**alpha-actinin-2 (NP_001230595.1), Sus scrofa**

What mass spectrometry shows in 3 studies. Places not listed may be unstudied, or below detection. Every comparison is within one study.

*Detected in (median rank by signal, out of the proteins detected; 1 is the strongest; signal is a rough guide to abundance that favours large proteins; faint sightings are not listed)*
  heart — rank 12 of 1300 (2 studies, 11 to 12)
  skeletal muscle (thigh) — rank 16 of 1700 (1 study)
  skeletal muscle (upper arm) — rank 20 of 1600 (1 study)
  skeletal muscle — rank 21 of 1800 (2 studies, 12 to 30)
  biceps femoris muscle — rank 35 of 910 (1 study)
  triceps brachii muscle — rank 37 of 950 (1 study)

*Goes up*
  differentiated vs proliferating, DMD, in satellite cells isolated from skeletal muscle of 3-day-old pigs and expanded in culture: 19x (n=4)

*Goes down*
  DMD exon 52 deletion vs wild type, younger than 1 week, in skeletal muscle of domestic pigs: 1.8x (n=4)